Title: Coclaurine

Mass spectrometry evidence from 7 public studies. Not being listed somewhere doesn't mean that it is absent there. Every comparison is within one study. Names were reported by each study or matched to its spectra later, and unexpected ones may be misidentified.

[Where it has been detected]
plant tissue (Cinnamomum camphora)	1 study
plant tissue (Coptis chinensis)	1 study
mother bulb (Corydalis yanhusuo)	1 study
son bulb (Corydalis yanhusuo)	1 study
plant tissue (Laurus nobilis)	1 study
multiple tissues (Liriodendron chinense)	1 study
several tissues (Michelia maudiae)	1 study
leaf (Nelumbo nucifera)	1 study
leaf (Piper)	1 study
plant extract (Piper arboreum)	1 study
leaf (Piper methysticum)	1 study
stem (Piper methysticum)	1 study
plant extract (Piper nigrum)	1 study
feces (microbial community with Varecia variegata)	1 study